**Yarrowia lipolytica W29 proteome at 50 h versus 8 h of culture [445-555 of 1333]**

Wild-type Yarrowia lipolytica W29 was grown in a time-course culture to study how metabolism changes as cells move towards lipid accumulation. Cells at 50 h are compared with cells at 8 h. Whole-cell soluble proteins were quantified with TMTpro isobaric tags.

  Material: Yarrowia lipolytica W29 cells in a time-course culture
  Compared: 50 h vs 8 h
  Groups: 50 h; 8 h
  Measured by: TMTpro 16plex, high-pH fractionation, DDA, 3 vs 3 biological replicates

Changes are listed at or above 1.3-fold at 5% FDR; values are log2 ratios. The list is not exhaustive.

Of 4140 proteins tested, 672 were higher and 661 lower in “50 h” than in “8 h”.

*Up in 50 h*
id	name	log2_fold_change
YALI_ATCC20460_F012490.1	Note:Protein of unknown function	+0.9
YALI_ATCC20460_B001730.1	Note:Similar to PHO88 SRP-independent targeting protein 3 (Saccharomyces cerevisiae (strain ATCC 204508 / S288c))	+0.9
YALI_ATCC20460_F009560.1	Note:Similar to RB0789 5-hydroxyisourate hydrolase 1 (Rhizobium meliloti (strain 1021))	+0.9
YALI_ATCC20460_E006480.1	Note:Similar to acuE Malate synthase, glyoxysomal (Emericella nidulans (strain FGSC A4 / ATCC 38163 / CBS 112.46 / NRRL 194 / M139))	+0.9
YALI_ATCC20460_A004310.1	Note:Protein of unknown function	+0.9
YALI_ATCC20460_A006130.1	Note:Similar to Hsd17b11 Estradiol 17-beta-dehydrogenase 11 (Mus musculus)	+0.9
YALI_ATCC20460_F001880.1	Note:Similar to GPH1 Glycogen phosphorylase (Saccharomyces cerevisiae (strain ATCC 204508 / S288c))	+0.9
YALI_ATCC20460_F007810.1	Note:Protein of unknown function	+0.9
YALI_ATCC20460_A001090.1	Note:Similar to arc2 Actin-related protein 2/3 complex subunit 2 (Schizosaccharomyces pombe (strain 972 / ATCC 24843))	+0.8
YALI_ATCC20460_B001550.1	Note:Similar to Ist1 IST1 homolog (Mus musculus)	+0.8
YALI_ATCC20460_C007450.1	Note:Similar to PST3 NAD(P)H quinone oxidoreductase PST3 (Candida albicans (strain SC5314 / ATCC MYA-2876))	+0.8
YALI_ATCC20460_B003160.1	Note:Protein of unknown function	+0.8
YALI_ATCC20460_E002910.1	Note:Protein of unknown function	+0.8
YALI_ATCC20460_C005280.1	Note:Protein of unknown function	+0.8
YALI_ATCC20460_E012470.1	Note:Similar to SPCC550.01c Coiled-coil-helix-coiled-coil-helix domain-containing protein C550.01c (Schizosaccharomyces pombe (strain 972 / ATCC 24843))	+0.8
YALI_ATCC20460_E002260.1	Note:Similar to SPCC1672.01 Probable histidinol-phosphatase (Schizosaccharomyces pombe (strain 972 / ATCC 24843))	+0.8
YALI_ATCC20460_F005610.1	Note:Protein of unknown function	+0.8
SEC61	Note:Similar to SEC61 Protein transport protein SEC61 subunit alpha (Yarrowia lipolytica (strain CLIB 122 / E 150))	+0.8
YALI_ATCC20460_F002050.1	Note:Protein of unknown function	+0.8
YALI_ATCC20460_B002020.1	Note:Similar to ARB_02390 Probable glutamate carboxypeptidase ARB_02390 (Arthroderma benhamiae (strain ATCC MYA-4681 / CBS 112371))	+0.8
YALI_ATCC20460_F007860.1	Note:Similar to DCW1 Mannan endo-1,6-alpha-mannosidase DCW1 (Candida glabrata (strain ATCC 2001 / BCRC 20586 / JCM 3761 / NBRC 0622 / NRRL Y-65 / CBS 138))	+0.8
THI4	Note:Similar to THI4 Thiamine thiazole synthase (Yarrowia lipolytica (strain CLIB 122 / E 150))	+0.8
YALI_ATCC20460_B007620.1	Note:Similar to Adenylate cyclase (Podospora anserina)	+0.8
YALI_ATCC20460_B000680.1	Note:Protein of unknown function	+0.8
ETR1	Note:Similar to ETR1 Enoyl-[acyl-carrier-protein] reductase, mitochondrial (Yarrowia lipolytica (strain CLIB 122 / E 150))	+0.8
YALI_ATCC20460_E008630.1	Note:Similar to FLC1 Flavin carrier protein 1 (Saccharomyces cerevisiae (strain ATCC 204508 / S288c))	+0.8
YALI_ATCC20460_C008060.1	Note:Protein of unknown function	+0.8
YALI_ATCC20460_B000660.1	Note:Similar to MCP2 ABC1 family protein MCP2 (Saccharomyces cerevisiae (strain ATCC 204508 / S288c))	+0.8
YALI_ATCC20460_F010470.1	Note:Similar to GRP2 Putative NADPH-dependent methylglyoxal reductase GRP2 (Candida albicans (strain SC5314 / ATCC MYA-2876))	+0.8
YALI_ATCC20460_E002090.1	Note:Similar to RRD2 Serine/threonine-protein phosphatase 2A activator 2 (Yarrowia lipolytica (strain CLIB 122 / E 150))	+0.8
YALI_ATCC20460_A005950.1	Note:Similar to GDB1 Glycogen debranching enzyme (Saccharomyces cerevisiae (strain ATCC 204508 / S288c))	+0.8
YALI_ATCC20460_D011330.1	Note:Similar to KTR1 Alpha-1,2 mannosyltransferase KTR1 (Saccharomyces cerevisiae (strain ATCC 204508 / S288c))	+0.8
YALI_ATCC20460_D003810.1	Note:Protein of unknown function	+0.8
YALI_ATCC20460_E002440.1	Note:Similar to YALI0E05467g Probable thiopurine S-methyltransferase (Yarrowia lipolytica (strain CLIB 122 / E 150))	+0.8
YALI_ATCC20460_D000170.1	Note:Protein of unknown function	+0.8
YALI_ATCC20460_E002550.1	Note:Protein of unknown function	+0.8
YALI_ATCC20460_B006710.1	Note:Similar to AIM25 Altered inheritance rate of mitochondria protein 25 (Saccharomyces cerevisiae (strain ATCC 204508 / S288c))	+0.8
YALI_ATCC20460_E008920.1	Note:Similar to SET9 Histone-lysine N-methyltransferase SET9 (Yarrowia lipolytica (strain CLIB 122 / E 150))	+0.8
YALI_ATCC20460_F000090.1	Note:Similar to mpc1 Probable mitochondrial pyruvate carrier 1 (Schizosaccharomyces pombe (strain 972 / ATCC 24843))	+0.8
YALI_ATCC20460_D010820.1	Note:Protein of unknown function	+0.8
YALI_ATCC20460_D007860.1	Note:Similar to ERG4 Delta(24(24(1)))-sterol reductase (Candida albicans (strain SC5314 / ATCC MYA-2876))	+0.8
RTC5	Note:Similar to RTC5 Restriction of telomere capping protein 5 (Yarrowia lipolytica (strain CLIB 122 / E 150))	+0.8
YALI_ATCC20460_B007950.1	Note:Protein of unknown function	+0.8
YALI_ATCC20460_C001300.1	Note:Similar to 17.8 kDa class I heat shock protein (Daucus carota)	+0.8
YALI_ATCC20460_D000340.1	Note:Similar to dsc2 DSC E3 ubiquitin ligase complex subunit 2 (Schizosaccharomyces pombe (strain 972 / ATCC 24843))	+0.8
HHT1	Note:Similar to HHT1 Histone H3 (Yarrowia lipolytica (strain CLIB 122 / E 150))	+0.8
YALI_ATCC20460_F001260.1	Note:Similar to SPBC1703.11 OPA3-like protein (Schizosaccharomyces pombe (strain 972 / ATCC 24843))	+0.8
YALI_ATCC20460_A002650.1	Note:Similar to GAA1 GPI transamidase component GAA1 (Saccharomyces cerevisiae (strain ATCC 204508 / S288c))	+0.8
YALI_ATCC20460_E007660.1	Note:Similar to MAE1 NAD-dependent malic enzyme, mitochondrial (Saccharomyces cerevisiae (strain ATCC 204508 / S288c))	+0.8
YALI_ATCC20460_A005210.1	Note:Similar to ycjY Uncharacterized protein YcjY (Escherichia coli (strain K12))	+0.8
YALI_ATCC20460_A002920.1	Note:Similar to FIL1 Guanine nucleotide-binding protein alpha-3 subunit (Ustilago hordei)	+0.8
YALI_ATCC20460_F004790.1	Note:Protein of unknown function	+0.8
YALI_ATCC20460_C004610.1	Note:Similar to hhfB Histone H4.2 (Emericella nidulans (strain FGSC A4 / ATCC 38163 / CBS 112.46 / NRRL 194 / M139))	+0.8
YALI_ATCC20460_E007030.1	Note:Similar to DNF2 Phospholipid-transporting ATPase DNF2 (Saccharomyces cerevisiae (strain ATCC 204508 / S288c))	+0.8
X325	Note:Similar to X325 Lytic polysaccharide monooxygenase-like protein X325 (Yarrowia lipolytica (strain CLIB 122 / E 150))	+0.8

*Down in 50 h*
id	protein	log2_fold_change
YALI_ATCC20460_F002510.1	Note:Similar to RPS15 Small ribosomal subunit protein uS19 (Candida albicans (strain SC5314 / ATCC MYA-2876))	-0.9
YALI_ATCC20460_C002970.1	Note:Similar to SUI1 Eukaryotic translation initiation factor eIF-1 (Saccharomyces cerevisiae (strain ATCC 204508 / S288c))	-0.9
YALI_ATCC20460_A000960.1	Note:Similar to NUO2 NADH-ubiquinone oxidoreductase subunit NUO2 (Candida albicans (strain SC5314 / ATCC MYA-2876))	-0.9
YALI_ATCC20460_D003460.1	Note:Similar to RSM24 Small ribosomal subunit protein mS35 (Saccharomyces cerevisiae (strain ATCC 204508 / S288c))	-0.9
YALI_ATCC20460_E011680.1	Note:Protein of unknown function	-0.9
YALI_ATCC20460_E006590.1	Note:Similar to CDC14 Tyrosine-protein phosphatase CDC14 (Candida albicans (strain SC5314 / ATCC MYA-2876))	-0.9
YALI_ATCC20460_A004540.1	Note:Similar to SPAC18B11.09c Putative acetyltransferase C18B11.09c (Schizosaccharomyces pombe (strain 972 / ATCC 24843))	-0.9
YALI_ATCC20460_F005260.1	Note:Similar to URH2 Probable uridine nucleosidase 2 (Arabidopsis thaliana)	-0.9
YALI_ATCC20460_D004600.1	Note:Similar to MET5 Sulfite reductase	-0.9
LCL2	Note:Similar to LCL2 Long chronological lifespan protein 2 (Yarrowia lipolytica (strain CLIB 122 / E 150))	-0.9
YALI_ATCC20460_D005070.1	Note:Similar to LYRM4 LYR motif-containing protein 4 (Bos taurus)	-0.9
YALI_ATCC20460_D000730.1	Note:Similar to MRPS5 Small ribosomal subunit protein uS5m (Saccharomyces cerevisiae (strain ATCC 204508 / S288c))	-0.9
RPS0	Note:Similar to RPS0 Small ribosomal subunit protein uS2 (Yarrowia lipolytica (strain CLIB 122 / E 150))	-0.9
YALI_ATCC20460_E011310.1	Note:Similar to RPL6 Large ribosomal subunit protein eL6 (Candida albicans (strain SC5314 / ATCC MYA-2876))	-0.9
YALI_ATCC20460_F009650.1	Note:Similar to ZPR1 Zinc finger chaperone ZPR1 (Saccharomyces cerevisiae (strain ATCC 204508 / S288c))	-0.9
YALI_ATCC20460_F005050.1	Note:Similar to YALI0F11957g Succinate dehydrogenase assembly factor 2, mitochondrial (Yarrowia lipolytica (strain CLIB 122 / E 150))	-0.9
YALI_ATCC20460_E001540.1	Note:Similar to ARC1 tRNA-aminoacylation cofactor ARC1 (Saccharomyces cerevisiae (strain ATCC 204508 / S288c))	-0.9
LSM4	Note:Similar to LSM4 U6 snRNA-associated Sm-like protein LSm4 (Bos taurus)	-0.9
YALI_ATCC20460_F004400.1	Note:Similar to DAO1 D-amino-acid oxidase (Candida boidinii)	-0.9
YALI_ATCC20460_E009200.1	Note:Similar to SPAC13C5.04 Putative glutamine amidotransferase-like protein C13C5.04 (Schizosaccharomyces pombe (strain 972 / ATCC 24843))	-0.9
YALI_ATCC20460_D002790.1	Note:Similar to tim13 Mitochondrial import inner membrane translocase subunit tim13 (Schizosaccharomyces pombe (strain 972 / ATCC 24843))	-0.9
YALI_ATCC20460_F005710.1	Note:Similar to IPP1 Inorganic pyrophosphatase (Yarrowia lipolytica (strain CLIB 122 / E 150))	-0.9
YALI_ATCC20460_F004410.1	Note:Protein of unknown function	-0.9
YALI_ATCC20460_B002300.1	Note:Similar to RPL27A Large ribosomal subunit protein eL27A (Saccharomyces cerevisiae (strain ATCC 204508 / S288c))	-0.9
YALI_ATCC20460_C007410.1	Note:Similar to nlhH Carboxylesterase NlhH (Mycobacterium tuberculosis (strain CDC 1551 / Oshkosh))	-0.9
YALI_ATCC20460_C005750.1	Note:Similar to CIR2 Probable electron transfer flavoprotein-ubiquinone oxidoreductase, mitochondrial (Saccharomyces cerevisiae (strain ATCC 204508 / S288c))	-0.9
YALI_ATCC20460_B003430.1	Note:Similar to RIB3 3,4-dihydroxy-2-butanone 4-phosphate synthase (Candida albicans (strain SC5314 / ATCC MYA-2876))	-0.9
YALI_ATCC20460_E013190.1	Note:Similar to MRPL35 Large ribosomal subunit protein mL38 (Saccharomyces cerevisiae (strain ATCC 204508 / S288c))	-0.9
YALI_ATCC20460_E013230.1	Note:Similar to RPL22A Large ribosomal subunit protein eL22A (Saccharomyces cerevisiae (strain ATCC 204508 / S288c))	-0.8
YALI_ATCC20460_C001940.1	Note:Similar to RPL34B Large ribosomal subunit protein eL34 (Candida albicans (strain SC5314 / ATCC MYA-2876))	-0.8
YALI_ATCC20460_D009820.1	Note:Similar to TOP2 DNA topoisomerase 2 (Meyerozyma guilliermondii (strain ATCC 6260 / CBS 566 / DSM 6381 / JCM 1539 / NBRC 10279 / NRRL Y-324))	-0.8
YALI_ATCC20460_F007850.1	Note:Similar to suc1 Cyclin-dependent kinases regulatory subunit (Schizosaccharomyces pombe (strain 972 / ATCC 24843))	-0.8
YALI_ATCC20460_F010390.1	Note:Similar to RPL8B Large ribosomal subunit protein eL8B (Candida albicans (strain SC5314 / ATCC MYA-2876))	-0.8
TRM82	Note:Similar to TRM82 tRNA (guanine-N(7)-)-methyltransferase non-catalytic subunit TRM82 (Yarrowia lipolytica (strain CLIB 122 / E 150))	-0.8
YALI_ATCC20460_E000240.1	Note:Similar to MET14 Adenylyl-sulfate kinase (Saccharomyces bayanus)	-0.8
YALI_ATCC20460_C007250.1	Note:Protein of unknown function	-0.8
YALI_ATCC20460_E012980.1	Note:Similar to SUI3 Eukaryotic translation initiation factor 2 subunit beta (Saccharomyces cerevisiae (strain ATCC 204508 / S288c))	-0.8
YALI_ATCC20460_E005160.1	Note:Similar to MRP20 Large ribosomal subunit protein uL23m (Saccharomyces cerevisiae (strain ATCC 204508 / S288c))	-0.8
YALI_ATCC20460_F001070.1	Note:Similar to SU2 Eukaryotic peptide chain release factor subunit 1 (Podospora anserina)	-0.8
YALI_ATCC20460_E009680.1	Note:Similar to RPL30 Large ribosomal subunit protein eL30 (Yarrowia lipolytica (strain CLIB 122 / E 150))	-0.8
YALI_ATCC20460_F010070.1	Note:Similar to GAL7 Galactose-1-phosphate uridylyltransferase (Kluyveromyces lactis (strain ATCC 8585 / CBS 2359 / DSM 70799 / NBRC 1267 / NRRL Y-1140 / WM37))	-0.8
RPL17	Note:Similar to RPL17 Large ribosomal subunit protein uL22 (Yarrowia lipolytica (strain CLIB 122 / E 150))	-0.8
YALI_ATCC20460_F002200.1	Note:Similar to RPO26 DNA-directed RNA polymerases I, II, and III subunit RPABC2 (Saccharomyces cerevisiae (strain ATCC 204508 / S288c))	-0.8
BNA1	Note:Similar to BNA1 3-hydroxyanthranilate 3,4-dioxygenase (Yarrowia lipolytica (strain CLIB 122 / E 150))	-0.8
YALI_ATCC20460_C000200.1	Note:Similar to PAB1 Polyadenylate-binding protein, cytoplasmic and nuclear (Yarrowia lipolytica (strain CLIB 122 / E 150))	-0.8
YALI_ATCC20460_B006090.1	Note:Similar to ADE4 Amidophosphoribosyltransferase (Lachancea kluyveri)	-0.8
YALI_ATCC20460_E009900.1	Note:Similar to MP3 Probable steroid-binding protein 3 (Arabidopsis thaliana)	-0.8
YALI_ATCC20460_E002250.1	Note:Similar to YHR020W Putative proline--tRNA ligase YHR020W (Saccharomyces cerevisiae (strain ATCC 204508 / S288c))	-0.8
YALI_ATCC20460_D005710.1	Note:Similar to sum2 Protein sum2 (Schizosaccharomyces pombe (strain 972 / ATCC 24843))	-0.8
YTM1	Note:Similar to YTM1 Ribosome biogenesis protein YTM1 (Yarrowia lipolytica (strain CLIB 122 / E 150))	-0.8
YALI_ATCC20460_F000260.1	Note:Protein of unknown function	-0.8
YALI_ATCC20460_E000300.1	Note:Similar to BOL1 BolA-like protein 1 (Saccharomyces cerevisiae (strain ATCC 204508 / S288c))	-0.8
YALI_ATCC20460_E012790.1	Note:Similar to mrps8 Small ribosomal subunit protein uS8m (Schizosaccharomyces pombe (strain 972 / ATCC 24843))	-0.8
CRF1	Note:Similar to CRF1 Copper resistance protein CRF1 (Yarrowia lipolytica (strain CLIB 122 / E 150))	-0.8
MEU1	Note:Similar to MEU1 S-methyl-5'-thioadenosine phosphorylase (Yarrowia lipolytica (strain CLIB 122 / E 150))	-0.8
TIF35	Note:Similar to TIF35 Eukaryotic translation initiation factor 3 subunit G (Yarrowia lipolytica (strain CLIB 122 / E 150))	-0.8